# Equus caballus HSPA12B (Heat shock protein family A (Hsp70) member 12B) [ENSECAP00000001902]

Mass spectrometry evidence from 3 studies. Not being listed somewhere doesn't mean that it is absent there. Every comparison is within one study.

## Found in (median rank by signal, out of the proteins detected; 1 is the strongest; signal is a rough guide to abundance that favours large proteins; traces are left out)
deep digital flexor tendon — no. 740 of 3900 (1 study)
common digital extensor tendon — no. 780 of 3800 (1 study)
superficial digital flexor tendon — no. 970 of 4600 (1 study)
left atrium — no. 1400 of 4500 (1 study)
right ventricle — no. 1500 of 4600 (1 study)
left ventricle — no. 1600 of 4500 (1 study)
right atrium — no. 1600 of 4800 (1 study)
endometrium — no. 1400 of 2000 (1 study)